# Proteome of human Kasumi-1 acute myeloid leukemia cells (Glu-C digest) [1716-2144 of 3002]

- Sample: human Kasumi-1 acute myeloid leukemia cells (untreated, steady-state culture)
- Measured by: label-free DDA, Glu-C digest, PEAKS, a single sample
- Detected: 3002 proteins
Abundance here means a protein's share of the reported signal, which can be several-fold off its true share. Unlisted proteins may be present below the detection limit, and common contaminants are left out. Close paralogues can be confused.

- TBCA [O75347]	29 ppm
- WBP4 [O75554]	29 ppm
- POLR3A [O14802]	29 ppm
- GLMN [Q92990]	29 ppm
- METTL5 [Q9NRN9]	29 ppm
- REXO4 [Q9GZR2]	29 ppm
- IQGAP2 [Q13576]	29 ppm
- NMT1 [P30419]	29 ppm
- EIF3L [Q9Y262]	29 ppm
- PSMD4 [P55036]	29 ppm
- ALG13 [Q9NP73]	29 ppm
- AKAP1 [Q92667]	29 ppm
- IGBP1 [P78318]	29 ppm
- SIN3A [Q96ST3]	29 ppm
- RAI14 [Q9P0K7]	29 ppm
- PLCB2 [Q00722]	29 ppm
- IPO11 [Q9UI26]	29 ppm
- MAPKAPK3 [Q16644]	29 ppm
- MRPL17 [Q9NRX2]	29 ppm
- FAM120A [Q9NZB2]	28 ppm
- EVI2B [P34910]	28 ppm
- TRMT6 [Q9UJA5]	28 ppm
- RABGAP1L [Q5R372]	28 ppm
- NOL11 [Q9H8H0]	28 ppm
- LAMP2 [P13473]	28 ppm
- PCMTD1 [Q96MG8]	28 ppm
- GTF2B [Q00403]	28 ppm
- UNC119B [A6NIH7]	28 ppm
- HPRT1 [P00492]	28 ppm
- RILPL2 [Q969X0]	28 ppm
- GTF2E1 [P29083]	28 ppm
- CNTRL [Q7Z7A1]	28 ppm
- TMED3 [Q9Y3Q3]	28 ppm
- MYD88 [Q99836]	28 ppm
- PUM3 [Q15397]	28 ppm
- WASF1 [Q92558]	28 ppm
- NAA25 [Q14CX7]	28 ppm
- LARS2 [Q15031]	28 ppm
- LSM1 [O15116]	27 ppm
- NUDT14 [O95848]	27 ppm
- MKRN2 [Q9H000]	27 ppm
- RBBP7 [Q16576]	27 ppm
- EXOC4 [Q96A65]	27 ppm
- COX11 [Q9Y6N1]	27 ppm
- APOO [Q9BUR5]	27 ppm
- PPP1CB [P62140]	27 ppm
- MEN1 [O00255]	27 ppm
- BIRC6 [Q9NR09]	27 ppm
- KNOP1 [Q1ED39]	27 ppm
- CEP290 [O15078]	27 ppm
- MRPL1 [Q9BYD6]	27 ppm
- GLG1 [Q92896]	27 ppm
- BCAP29 [Q9UHQ4]	27 ppm
- PPAT [Q06203]	27 ppm
- IL18 [Q14116]	27 ppm
- CCDC30 [Q5VVM6]	27 ppm
- PNISR [Q8TF01]	27 ppm
- USP39 [Q53GS9]	27 ppm
- VPS26B [Q4G0F5]	27 ppm
- NDUFB8 [O95169]	27 ppm
- POLR2F [P61218]	27 ppm
- SERPINB9 [P50453]	27 ppm
- ARIH1 [Q9Y4X5]	26 ppm
- SRFBP1 [Q8NEF9]	26 ppm
- SON [P18583]	26 ppm
- LCLAT1 [Q6UWP7]	26 ppm
- WASHC4 [Q2M389]	26 ppm
- CCNK [O75909]	26 ppm
- HSD17B8 [Q92506]	26 ppm
- NDRG3 [Q9UGV2]	26 ppm
- EXOC8 [Q8IYI6]	26 ppm
- DCPS [Q96C86]	26 ppm
- AARS2 [Q5JTZ9]	26 ppm
- MRPS16 [Q9Y3D3]	26 ppm
- ATP13A1 [Q9HD20]	26 ppm
- ICAM3 [P32942]	26 ppm
- ANO6 [Q4KMQ2]	26 ppm
- RSAD1 [Q9HA92]	26 ppm
- EHD3 [Q9NZN3]	26 ppm
- SEPHS1 [P49903]	26 ppm
- PATL1 [Q86TB9]	26 ppm
- COASY [Q13057]	26 ppm
- GTPBP10 [A4D1E9]	26 ppm
- RAD54L2 [Q9Y4B4]	26 ppm
- CBL [P22681]	26 ppm
- CHMP7 [Q8WUX9]	26 ppm
- CCDC22 [O60826]	26 ppm
- ELMO2 [Q96JJ3]	26 ppm
- MRPL44 [Q9H9J2]	26 ppm
- MED17 [Q9NVC6]	26 ppm
- ELOB [Q15370]	26 ppm
- QDPR [P09417]	26 ppm
- GPATCH8 [Q9UKJ3]	25 ppm
- CIAO2B [Q9Y3D0]	25 ppm
- RETREG3 [Q86VR2]	25 ppm
- CIT [O14578]	25 ppm
- SRPK2 [P78362]	25 ppm
- ZNF148 [Q9UQR1]	25 ppm
- RHEB [Q15382]	25 ppm
- SNCA [P37840]	25 ppm
- HOOK3 [Q86VS8]	25 ppm
- EXOSC9 [Q06265]	25 ppm
- BRMS1 [Q9HCU9]	25 ppm
- NLN [Q9BYT8]	25 ppm
- ING5 [Q8WYH8]	25 ppm
- NUBP2 [Q9Y5Y2]	25 ppm
- PEA15 [Q15121]	25 ppm
- COX7A2 [P14406]	25 ppm
- PIGS [Q96S52]	25 ppm
- GON7 [Q9BXV9]	25 ppm
- DAG1 [Q14118]	25 ppm
- ZGPAT [Q8N5A5]	25 ppm
- AUP1 [Q9Y679]	25 ppm
- ETFDH [Q16134]	25 ppm
- ARL6IP1 [Q15041]	25 ppm
- SPART [Q8N0X7]	25 ppm
- CD2BP2 [O95400]	24 ppm
- ABCD1 [P33897]	24 ppm
- FLAD1 [Q8NFF5]	24 ppm
- BMS1 [Q14692]	24 ppm
- HIBCH [Q6NVY1]	24 ppm
- EIF2B5 [Q13144]	24 ppm
- INPPL1 [O15357]	24 ppm
- SREK1IP1 [Q8N9Q2]	24 ppm
- URB1 [O60287]	24 ppm
- RIDA [P52758]	24 ppm
- RTCB [Q9Y3I0]	24 ppm
- CDC123 [O75794]	24 ppm
- RARS2 [Q5T160]	24 ppm
- GMPPA [Q96IJ6]	24 ppm
- BRAP [Q7Z569]	24 ppm
- ROBO1 [Q9Y6N7]	24 ppm
- BST1 [Q10588]	24 ppm
- FAM118B [Q9BPY3]	24 ppm
- ASAP1 [Q9ULH1]	24 ppm
- ZNF609 [O15014]	24 ppm
- PEX5 [P50542]	24 ppm
- STAT2 [P52630]	24 ppm
- PURB [Q96QR8]	24 ppm
- CAAP1 [Q9H8G2]	24 ppm
- UBE2N [P61088]	24 ppm
- SMC6 [Q96SB8]	24 ppm
- TBC1D15 [Q8TC07]	24 ppm
- OTULIN [Q96BN8]	24 ppm
- LRRFIP1 [Q32MZ4]	24 ppm
- SYF2 [O95926]	23 ppm
- THOP1 [P52888]	23 ppm
- IGF1R [P08069]	23 ppm
- TXLNG [Q9NUQ3]	23 ppm
- ARHGAP30 [Q7Z6I6]	23 ppm
- EXOSC2 [Q13868]	23 ppm
- CYB5A [P00167]	23 ppm
- C15orf40 [Q8WUR7]	23 ppm
- MBD2 [Q9UBB5]	23 ppm
- C9orf78 [Q9NZ63]	23 ppm
- PDIA5 [Q14554]	23 ppm
- BLOC1S1 [P78537]	23 ppm
- GPATCH1 [Q9BRR8]	23 ppm
- EXOSC4 [Q9NPD3]	23 ppm
- STAM [Q92783]	23 ppm
- M6PR [P20645]	23 ppm
- PNPT1 [Q8TCS8]	23 ppm
- KCMF1 [Q9P0J7]	23 ppm
- CTDSPL2 [Q05D32]	23 ppm
- CCDC25 [Q86WR0]	23 ppm
- APMAP [Q9HDC9]	23 ppm
- MED19 [A0JLT2]	23 ppm
- DPF2 [Q92785]	23 ppm
- FLOT1 [O75955]	23 ppm
- CDKN2AIPNL [Q96HQ2]	23 ppm
- POP4 [O95707]	23 ppm
- RIOK1 [Q9BRS2]	23 ppm
- ALDH16A1 [Q8IZ83]	23 ppm
- MRPL19 [P49406]	22 ppm
- PACS1 [Q6VY07]	22 ppm
- NUP50 [Q9UKX7]	22 ppm
- CORO1C [Q9ULV4]	22 ppm
- CD74 [P04233]	22 ppm
- COPS4 [Q9BT78]	22 ppm
- SEC24B [O95487]	22 ppm
- NUDT2 [P50583]	22 ppm
- KYAT3 [Q6YP21]	22 ppm
- SNAP29 [O95721]	22 ppm
- GCC2 [Q8IWJ2]	22 ppm
- RUVBL1 [Q9Y265]	22 ppm
- PEX16 [Q9Y5Y5]	22 ppm
- MRPS9 [P82933]	22 ppm
- GEMIN2 [O14893]	22 ppm
- MED12 [Q93074]	22 ppm
- ABCF2 [Q9UG63]	22 ppm
- CPSF1 [Q10570]	22 ppm
- MRFAP1 [Q9Y605]	22 ppm
- EXOSC7 [Q15024]	22 ppm
- GSTK1 [Q9Y2Q3]	22 ppm
- MDFIC [Q9P1T7]	22 ppm
- KLRG2 [A4D1S0]	22 ppm
- DDX39A [O00148]	22 ppm
- RAP1GDS1 [P52306]	22 ppm
- RFC1 [P35251]	22 ppm
- FANCI [Q9NVI1]	22 ppm
- NAPA [P54920]	22 ppm
- CUL2 [Q13617]	22 ppm
- GATM [P50440]	22 ppm
- ADD1 [P35611]	22 ppm
- PTCD2 [Q8WV60]	22 ppm
- GLTP [Q9NZD2]	21 ppm
- MUS81 [Q96NY9]	21 ppm
- AGMAT [Q9BSE5]	21 ppm
- NSD2 [O96028]	21 ppm
- TCF20 [Q9UGU0]	21 ppm
- LNPEP [Q9UIQ6]	21 ppm
- ABCD3 [P28288]	21 ppm
- JMJD1C [Q15652]	21 ppm
- TBCE [Q15813]	21 ppm
- HELZ [P42694]	21 ppm
- FBN2 [P35556]	21 ppm
- ZC3H18 [Q86VM9]	21 ppm
- ORC2 [Q13416]	21 ppm
- BCR [P11274]	21 ppm
- SUN1 [O94901]	21 ppm
- POGZ [Q7Z3K3]	21 ppm
- CWF19L2 [Q2TBE0]	21 ppm
- SPEN [Q96T58]	21 ppm
- NADSYN1 [Q6IA69]	21 ppm
- MRPL28 [Q13084]	21 ppm
- IKZF1 [Q13422]	21 ppm
- COX20 [Q5RI15]	21 ppm
- NAE1 [Q13564]	21 ppm
- EIF2B3 [Q9NR50]	21 ppm
- SPAG7 [O75391]	21 ppm
- LSM14A [Q8ND56]	21 ppm
- RNF169 [Q8NCN4]	21 ppm
- SNRPE [P62304]	21 ppm
- SKIC2 [Q15477]	21 ppm
- CD69 [Q07108]	21 ppm
- ATXN2L [Q8WWM7]	21 ppm
- FIP1L1 [Q6UN15]	20 ppm
- UTP6 [Q9NYH9]	20 ppm
- CAPNS1 [P04632]	20 ppm
- OSBPL8 [Q9BZF1]	20 ppm
- WDR48 [Q8TAF3]	20 ppm
- EAPP [Q56P03]	20 ppm
- TXNL4B [Q9NX01]	20 ppm
- RPUSD2 [Q8IZ73]	20 ppm
- CD300LF [Q8TDQ1]	20 ppm
- CHMP4A [Q9BY43]	20 ppm
- RFC5 [P40937]	20 ppm
- NSUN6 [Q8TEA1]	20 ppm
- FAM107B [Q9H098]	20 ppm
- PAFAH1B1 [P43034]	20 ppm
- METTL16 [Q86W50]	20 ppm
- CUL4B [Q13620]	20 ppm
- RSL24D1 [Q9UHA3]	20 ppm
- PAPSS1 [O43252]	20 ppm
- JAG1 [P78504]	20 ppm
- PHC2 [Q8IXK0]	20 ppm
- NANS [Q9NR45]	20 ppm
- NBEAL2 [Q6ZNJ1]	20 ppm
- PC [P11498]	20 ppm
- CORO7 [P57737]	20 ppm
- MND1 [Q9BWT6]	20 ppm
- AKR1B1 [P15121]	20 ppm
- MRPL38 [Q96DV4]	20 ppm
- CELF1 [Q92879]	20 ppm
- LSM4 [Q9Y4Z0]	20 ppm
- TFPT [P0C1Z6]	20 ppm
- KMT2A [Q03164]	20 ppm
- SDHAF3 [Q9NRP4]	20 ppm
- ECM1 [Q16610]	20 ppm
- SLC30A1 [Q9Y6M5]	20 ppm
- ATG5 [Q9H1Y0]	20 ppm
- SLC43A3 [Q8NBI5]	20 ppm
- PDPR [Q8NCN5]	19 ppm
- PRPS2 [P11908]	19 ppm
- VPS72 [Q15906]	19 ppm
- BTAF1 [O14981]	19 ppm
- INTS6 [Q9UL03]	19 ppm
- MYCBP [Q99417]	19 ppm
- SPAST [Q9UBP0]	19 ppm
- GNL1 [P36915]	19 ppm
- MEF2D [Q14814]	19 ppm
- UAP1L1 [Q3KQV9]	19 ppm
- PSMC3IP [Q9P2W1]	19 ppm
- ARHGAP35 [Q9NRY4]	19 ppm
- AASDHPPT [Q9NRN7]	19 ppm
- ARCN1 [P48444]	19 ppm
- INTS13 [Q9NVM9]	19 ppm
- KATNA1 [O75449]	19 ppm
- LTV1 [Q96GA3]	19 ppm
- PIK3R4 [Q99570]	19 ppm
- SENP6 [Q9GZR1]	19 ppm
- AFG2A [Q8NB90]	19 ppm
- EDC3 [Q96F86]	19 ppm
- GTF3C5 [Q9Y5Q8]	19 ppm
- GOLGA2 [Q08379]	19 ppm
- ERO1A [Q96HE7]	19 ppm
- MED22 [Q15528]	19 ppm
- RBM33 [Q96EV2]	19 ppm
- SHOC2 [Q9UQ13]	19 ppm
- CHTOP [Q9Y3Y2]	19 ppm
- LARP1 [Q6PKG0]	19 ppm
- MOGS [Q13724]	19 ppm
- PSMA1 [P25786]	19 ppm
- TNFAIP8L2 [Q6P589]	19 ppm
- DDOST [P39656]	19 ppm
- CDC20 [Q12834]	19 ppm
- CCDC97 [Q96F63]	19 ppm
- RREB1 [Q92766]	18 ppm
- CWF19L1 [Q69YN2]	18 ppm
- SRP54 [P61011]	18 ppm
- GLE1 [Q53GS7]	18 ppm
- GRWD1 [Q9BQ67]	18 ppm
- PLEKHO2 [Q8TD55]	18 ppm
- BOLA2 [Q9H3K6]	18 ppm
- MT2A [P02795]	18 ppm
- SEC23A [Q15436]	18 ppm
- CNP [P09543]	18 ppm
- CDKN2C [P42773]	18 ppm
- PPP4R1 [Q8TF05]	18 ppm
- RB1CC1 [Q8TDY2]	18 ppm
- RPL5 [P46777]	18 ppm
- TOX4 [O94842]	18 ppm
- TTF2 [Q9UNY4]	18 ppm
- DCTN4 [Q9UJW0]	18 ppm
- PDE12 [Q6L8Q7]	18 ppm
- GATAD2B [Q8WXI9]	18 ppm
- VPS45 [Q9NRW7]	18 ppm
- CUL3 [Q13618]	18 ppm
- PGAM1 [P18669]	18 ppm
- SYVN1 [Q86TM6]	18 ppm
- GCLC [P48506]	18 ppm
- EPB41 [P11171]	18 ppm
- TBC1D9B [Q66K14]	18 ppm
- H1-2 [P16403]	18 ppm
- CEBPE [Q15744]	18 ppm
- DBR1 [Q9UK59]	18 ppm
- PIN1 [Q13526]	18 ppm
- MED10 [Q9BTT4]	18 ppm
- UBE2G2 [P60604]	18 ppm
- PRSS21 [Q9Y6M0]	18 ppm
- WDR44 [Q5JSH3]	18 ppm
- GALNT7 [Q86SF2]	18 ppm
- NEMF [O60524]	18 ppm
- DTNBP1 [Q96EV8]	18 ppm
- ZKSCAN1 [P17029]	18 ppm
- DCTPP1 [Q9H773]	18 ppm
- PGP [A6NDG6]	17 ppm
- THNSL1 [Q8IYQ7]	17 ppm
- NFIC [P08651]	17 ppm
- ZMYM2 [Q9UBW7]	17 ppm
- POLR1E [Q9GZS1]	17 ppm
- ERCC3 [P19447]	17 ppm
- ASCC2 [Q9H1I8]	17 ppm
- SEC31A [O94979]	17 ppm
- CETN2 [P41208]	17 ppm
- DYNLRB1 [Q9NP97]	17 ppm
- GOPC [Q9HD26]	17 ppm
- ZNRD2 [O60232]	17 ppm
- TDG [Q13569]	17 ppm
- GET3 [O43681]	17 ppm
- KLHDC4 [Q8TBB5]	17 ppm
- BCKDHA [P12694]	17 ppm
- ZNF280C [Q8ND82]	17 ppm
- UTP18 [Q9Y5J1]	17 ppm
- SP3 [Q02447]	17 ppm
- ERGIC3 [Q9Y282]	17 ppm
- MYB [P10242]	17 ppm
- ATG16L1 [Q676U5]	17 ppm
- TFDP2 [Q14188]	17 ppm
- TBC1D2B [Q9UPU7]	17 ppm
- GYG1 [P46976]	17 ppm
- NAB2 [Q15742]	17 ppm
- MED9 [Q9NWA0]	17 ppm
- SARS2 [Q9NP81]	17 ppm
- NOL4L [Q96MY1]	17 ppm
- MTFR1 [Q15390]	17 ppm
- DOK1 [Q99704]	17 ppm
- CPNE1 [Q99829]	17 ppm
- CMC2 [Q9NRP2]	17 ppm
- CTDP1 [Q9Y5B0]	17 ppm
- INTS5 [Q6P9B9]	17 ppm
- IGSF8 [Q969P0]	17 ppm
- MELTF [P08582]	16 ppm
- TSR2 [Q969E8]	16 ppm
- PRKRA [O75569]	16 ppm
- MED28 [Q9H204]	16 ppm
- ZNF292 [O60281]	16 ppm
- CCNA2 [P20248]	16 ppm
- BRIX1 [Q8TDN6]	16 ppm
- STRBP [Q96SI9]	16 ppm
- LYPLA2 [O95372]	16 ppm
- ZNF24 [P17028]	16 ppm
- RABEP2 [Q9H5N1]	16 ppm
- PNP [P00491]	16 ppm
- SWAP70 [Q9UH65]	16 ppm
- EXOSC8 [Q96B26]	16 ppm
- TEX2 [Q8IWB9]	16 ppm
- POU2F1 [P14859]	16 ppm
- IRF2 [P14316]	16 ppm
- CCDC117 [Q8IWD4]	16 ppm
- ACSF3 [Q4G176]	16 ppm
- MACO1 [Q8N5G2]	16 ppm
- CFAP20 [Q9Y6A4]	16 ppm
- MRPS28 [Q9Y2Q9]	16 ppm
- DDX56 [Q9NY93]	16 ppm
- MYH10 [P35580]	16 ppm
- TONSL [Q96HA7]	16 ppm
- LYL1 [P12980]	16 ppm
- RHOC [P08134]	16 ppm
- NFKB1 [P19838]	16 ppm
- TOLLIP [Q9H0E2]	16 ppm
- PREPL [Q4J6C6]	16 ppm
- HIGD1A [Q9Y241]	16 ppm
- SELENOF [O60613]	16 ppm
- TSSC4 [Q9Y5U2]	16 ppm
- SIKE1 [Q9BRV8]	16 ppm
- SLC38A1 [Q9H2H9]	16 ppm
- NUBP1 [P53384]	16 ppm
- HDDC2 [Q7Z4H3]	16 ppm
- MOB1B [Q7L9L4]	16 ppm
- KIFBP [Q96EK5]	16 ppm
- ABHD17B [Q5VST6]	16 ppm
- FYCO1 [Q9BQS8]	16 ppm
- HSBP1 [O75506]	16 ppm
- SLMAP [Q14BN4]	16 ppm
- EPN1 [Q9Y6I3]	16 ppm
- SYNGR2 [O43760]	16 ppm
- CENPB [P07199]	16 ppm
- PSMG1 [O95456]	16 ppm